Title: Metabolite changes in Toxoplasma gondii lacking ACL after depletion of destabilisation-tagged ACS

Toxoplasma gondii tachyzoites lacking ATP-citrate lyase (ACL) and carrying acetyl-CoA synthetase (ACS) fused to a destabilisation domain were grown in human foreskin fibroblasts with or without the stabilising ligand Shield-1. Without Shield-1, ACS is degraded, so the parasites lose both routes to nucleo-cytosolic acetyl-CoA. Parasites were purified from host cells by filtration before metabolite extraction.

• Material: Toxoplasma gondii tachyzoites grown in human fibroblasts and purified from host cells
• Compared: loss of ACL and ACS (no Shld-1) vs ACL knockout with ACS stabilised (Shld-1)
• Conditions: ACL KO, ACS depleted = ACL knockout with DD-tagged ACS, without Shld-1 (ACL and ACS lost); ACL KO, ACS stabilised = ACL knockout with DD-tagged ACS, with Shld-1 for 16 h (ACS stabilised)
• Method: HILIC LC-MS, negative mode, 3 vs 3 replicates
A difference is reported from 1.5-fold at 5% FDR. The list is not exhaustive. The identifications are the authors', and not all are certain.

Of 302 compounds compared, none was higher and 1 lower in “ACL KO, ACS depleted” than in “ACL KO, ACS stabilised”.

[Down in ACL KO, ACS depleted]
• FA 26:1 [3-fold, 3/3 agree]

FA 26:1 is a very long-chain monounsaturated fatty acid. Parasites build such fatty acids by elongation, which consumes malonyl-CoA made from cytosolic acetyl-CoA. The identification is putative.